## yneG – Uncharacterized protein YneG, Escherichia coli

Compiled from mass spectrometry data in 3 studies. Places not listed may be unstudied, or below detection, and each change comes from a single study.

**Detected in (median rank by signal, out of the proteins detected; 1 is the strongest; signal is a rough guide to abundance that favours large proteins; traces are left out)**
cultured cells; no. 1500 of 2200 (2 studies, 1300 to 1600)

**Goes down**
nitroxoline-resistant mutant M7 vs wild type, in Escherichia coli ATCC 25922 grown to early stationary phase in Mueller-Hinton broth: 1.6-fold (n=4)
tolC ybjP double deletion vs wild type, stationary phase, in Escherichia coli BW25113 cells grown in Mueller Hinton broth, stationary phase: 1.7-fold (n=3)